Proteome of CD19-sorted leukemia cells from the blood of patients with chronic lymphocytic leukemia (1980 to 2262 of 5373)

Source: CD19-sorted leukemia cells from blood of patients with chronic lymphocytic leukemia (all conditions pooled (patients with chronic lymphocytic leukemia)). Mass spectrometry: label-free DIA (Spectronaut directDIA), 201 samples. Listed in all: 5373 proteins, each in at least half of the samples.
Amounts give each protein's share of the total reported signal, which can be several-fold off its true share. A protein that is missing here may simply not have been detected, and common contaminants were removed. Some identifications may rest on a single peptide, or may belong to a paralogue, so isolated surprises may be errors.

Rank	Gene	Share (ppm)
1980	VAV1	33
1981	GPX4	33
1982	PARVB	33
1983	PTPN11	33
1984	EXOSC5	33
1985	ENPP4	33
1986	ANKRD44	33
1987	KPNA1	33
1988	RGS22	33
1989	LRCH4	33
1990	STRAP	33
1991	PNPT1	33
1992	COASY	33
1993	CDC123	33
1994	ATG3	33
1995	NIN	33
1996	IARS	33
1997	ABCB10	33
1998	NFYA	33
1999	BAK1	33
2000	IDI1	33
2001	OSBPL8	33
2002	POGZ	33
2003	PITRM1	33
2004	MICAL1	33
2005	TTLL12	33
2006	RAP2B	33
2007	MT-ND5	33
2008	CDC40	33
2009	PEX11B	32
2010	HERC2	32
2011	UBA3	32
2012	AQR	32
2013	CETN2	32
2014	PPP1R18	32
2015	JPT2	32
2016	FOXP1	32
2017	CAMP	32
2018	CORO6	32
2019	ACSL3	32
2020	TIMM44	32
2021	ABRAXAS2	32
2022	MSH2	32
2023	HAGH	32
2024	MDC1	32
2025	DCTN3	32
2026	SAR1A	32
2027	HDDC3	32
2028	CAPRIN1	32
2029	EXOSC3	32
2030	UBE2Z	32
2031	CTNNBL1	32
2032	DNAJA3	32
2033	THNSL1	32
2034	PIN1	32
2035	FCRLA	32
2036	METAP1	32
2037	STT3B	32
2038	ABCB7	32
2039	APBB1IP	32
2040	THOC7	32
2041	ARL8B	32
2042	BLOC1S1	31
2043	PTPN7	31
2044	MMP9	31
2045	NDUFAF3	31
2046	BLOC1S3	31
2047	FAM136A	31
2048	EDC4	31
2049	WDR36	31
2050	IWS1	31
2051	TMEM126A	31
2052	FLI1	31
2053	MAP2K2	31
2054	F5	31
2055	FGFR1OP2	31
2056	HIGD1A	31
2057	PCYT1A	31
2058	YLPM1	31
2059	MRPL39	31
2060	NAT2	31
2061	WDR3	31
2062	SMIM20	31
2063	XPO7	31
2064	DNTTIP1	31
2065	DGUOK	31
2066	ATXN10	31
2067	MCM6	31
2068	PPM1B	31
2069	APOE	31
2070	CUL5	31
2071	MEF2C	31
2072	PPP2R2A	31
2073	GMPPB	31
2074	DAXX	31
2075	PAFAH1B3	31
2076	FGR	31
2077	AARS	31
2078	USP9X	31
2079	UBAP2L	31
2080	PRPF38B	31
2081	CPT1B	31
2082	GMFB	30
2083	NTPCR	30
2084	RALB	30
2085	RAB1A	30
2086	RRBP1	30
2087	MCM7	30
2088	XRCC1	30
2089	EXOSC2	30
2090	ACSS1	30
2091	PGRMC1	30
2092	SDR39U1	30
2093	EVI2B	30
2094	TRMT10C	30
2095	NELFCD	30
2096	APOBEC3G	30
2097	IMPDH1	30
2098	SDF2L1	30
2099	UPF1	30
2100	PRPH	30
2101	CCDC124	30
2102	SIT1	30
2103	RABEP1	30
2104	NIFK	30
2105	RTN4IP1	30
2106	DLGAP4	30
2107	ADRM1	30
2108	CTR9	30
2109	ARL8A	30
2110	GMDS	30
2111	LAS1L	30
2112	RBBP5	30
2113	MRPL21	30
2114	ZMAT2	30
2115	PRR3	30
2116	GTPBP1	30
2117	RNASEH2C	30
2118	SLC25A19	30
2119	AIDA	30
2120	ARL6IP4	29
2121	EEFSEC	29
2122	CCNK	29
2123	ACO1	29
2124	ITGB1	29
2125	KIF5B	29
2126	TRIP12	29
2127	MIS12	29
2128	TTC1	29
2129	UBE3A	29
2130	PDK3	29
2131	GATD1	29
2132	ELMSAN1	29
2133	PPP4R3A	29
2134	PCBD1	29
2135	PFAS	29
2136	VPS11	29
2137	PHF6	29
2138	ADPGK	29
2139	ADO	29
2140	PAIP1	29
2141	SEC24B	29
2142	ABCB6	29
2143	NELFB	29
2144	TXNDC12	29
2145	RRP1	29
2146	MTIF2	29
2147	MAPK3	29
2148	NUP153	29
2149	DIDO1	29
2150	OSBP	29
2151	PAXX	29
2152	ZC3H18	29
2153	POU6F1	29
2154	NUP188	29
2155	F11R	29
2156	PLBD1	29
2157	JPT1	29
2158	NFATC2	29
2159	NSUN5	28
2160	SCLY	28
2161	THG1L	28
2162	ACTR5	28
2163	CD79A	28
2164	SCO1	28
2165	MPC2	28
2166	RIC1	28
2167	BRD8	28
2168	MPEG1	28
2169	DOCK11	28
2170	HPS5	28
2171	IGHG2	28
2172	MAP4K1	28
2173	HEATR1	28
2174	HUWE1	28
2175	SRP54	28
2176	LEMD2	28
2177	APOC3	28
2178	CDIPT	28
2179	TOMM34	28
2180	CSTF1	28
2181	CARD11	28
2182	PPP5C	28
2183	ATP6V1H	28
2184	NAPRT	28
2185	METTL14	28
2186	KRAS	28
2187	PCIF1	28
2188	NUBP2	28
2189	KPNA6	28
2190	PES1	28
2191	EFCAB5	28
2192	ACSL1	28
2193	MFF	28
2194	NPC2	28
2195	PLEKHO1	28
2196	NFS1	28
2197	RAP1GDS1	28
2198	CCDC86	28
2199	NT5C2	28
2200	RNASEH2B	28
2201	CTPS2	28
2202	PPIL4	28
2203	RRP9	28
2204	IFI35	28
2205	RAB44	28
2206	LPGAT1	28
2207	BAG6	27
2208	HDHD5	27
2209	PTDSS1	27
2210	CEP128	27
2211	ZRANB2	27
2212	ISG15	27
2213	ATF7IP	27
2214	SMARCA4	27
2215	PTER	27
2216	STAMBP	27
2217	SERPINC1	27
2218	USP10	27
2219	SURF1	27
2220	NUP85	27
2221	NME3	27
2222	RPL7L1	27
2223	SRPRA	27
2224	MRPL9	27
2225	EXOSC9	27
2226	CSRP1	27
2227	USP3	27
2228	RPIA	27
2229	MYO1C	27
2230	SYVN1	27
2231	SEC16A	27
2232	HLA-E	27
2233	DBR1	27
2234	CYBB	27
2235	LCK	27
2236	TRAPPC4	27
2237	MLYCD	27
2238	MRPL38	27
2239	HLA-C	27
2240	GIT2	27
2241	NTHL1	27
2242	PPP1R2	27
2243	POLR2I	27
2244	STX4	27
2245	MAP2K1	27
2246	KAT7	27
2247	NCF4	27
2248	GNS	27
2249	CNOT1	27
2250	IRF2	27
2251	DCUN1D1	27
2252	RTN3	27
2253	ARIH1	27
2254	FBXO7	27
2255	EED	27
2256	RAD50	27
2257	ZC3H15	26
2258	DAP3	26
2259	PSMD10	26
2260	MRPS22	26
2261	VTN	26
2262	COBLL1	26